Glutamate-1-semialdehyde 2,1-aminomutase (hemL) in Campylobacter jejuni

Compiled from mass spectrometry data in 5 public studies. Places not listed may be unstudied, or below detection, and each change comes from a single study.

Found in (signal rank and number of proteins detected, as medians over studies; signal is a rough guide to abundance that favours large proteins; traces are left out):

  cultured cells: no. 230 of 1100 (3 studies, 230 to 270)
  cultured cells (Campylobacter jejuni with Lactococcus lactis): no. 110 of 170 (1 study)

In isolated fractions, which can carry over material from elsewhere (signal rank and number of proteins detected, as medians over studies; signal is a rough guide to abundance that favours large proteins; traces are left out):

  cultured cells, periplasm: no. 69 of 330 (1 study)